Title: KATNB1-like protein 1 (KATNBL1), Homo sapiens

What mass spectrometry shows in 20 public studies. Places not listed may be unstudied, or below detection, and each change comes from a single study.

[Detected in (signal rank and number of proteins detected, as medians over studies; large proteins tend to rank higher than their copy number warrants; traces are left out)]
U2OS cells; rank 4600 of 8700 (1 study)
HFFF-TERT fibroblasts (Homo sapiens with Human betaherpesvirus 5); rank 4400 of 7800 (1 study)
A549 cells; rank 5100 of 7900 (1 study)
SH-SY5Y cells; rank 5000 of 7500 (1 study)
lymphoma cell lines; rank 6400 of 9100 (1 study)
1321N1 cells; rank 7100 of 11000 (1 study)

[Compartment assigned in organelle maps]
cytosol; NCI-H1975 cells, NCI-H2009 cells
nucleus; U2OS cells

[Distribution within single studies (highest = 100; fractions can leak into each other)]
SUM149PT cells 100, HCC1143 cells 69, BT-20 cells 68, MDA-MB-157 cells 65, down to HCC1419 cells 35

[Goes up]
EBV infection (4 days) vs uninfected [primary B cells isolated from human peripheral blood and cultured]: 2.1× (n=3)
EBV infection (7 days) vs uninfected [primary B cells isolated from human peripheral blood and cultured]: 1.8× (n=3)
covalent PIN1 inhibitor CL71 vs DMSO [cultured human cells]: 1.4× (n=2)
auxin-induced UPF1 depletion (18 h) vs DMSO [human HCT116 cells with auxin-inducible degron-tagged UPF1]: 1.6× (n=5)
elesclomol with CuCl2 vs vehicle (DMSO) [human HT-1080 fibrosarcoma cells]: 1.8× (n=3)
10 µM TBBPA vs DMSO (8 days) [in vitro differentiated human SGBS adipocytes]: 2.1× (n=4)
EL133 vs DMSO [human U2OS cells]: 1.6× (n=4)

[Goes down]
day 7 of neuronal induction vs undifferentiated iPSCs [human iPSC-derived cells carrying doxycycline-inducible NGN2, cultured feeder-free]: 1.9× (n=3)
chronic BRAF-inhibitor resistant vs parental, both DMSO-treated [human K029A melanoma cells]: 1.3× (n=3)
RMC-7977 (168 h) vs DMSO [human PANC-1 pancreatic cancer cells]: 1.6× (n=3)

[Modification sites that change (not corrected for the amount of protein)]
S30 phosphorylation (Q9H079): vvDD-IL2 vaccinia virus infection vs mock [human PANC-1 pancreatic carcinoma cells]: 9× higher (n=4)
S61 phosphorylation (Q9H079): vvDD-IL2 vaccinia virus infection vs mock [human PANC-1 pancreatic carcinoma cells]: 1.7× lower (n=4)
S61 phosphorylation (Q9H079): 4 days vs 0 min of differentiation [human pluripotent stem cells differentiating into cerebral organoids]: 2.4× lower (n=4)
S61 phosphorylation (Q9H079): 8 days vs 0 min of differentiation [human pluripotent stem cells differentiating into cerebral organoids]: 2× lower (n=4)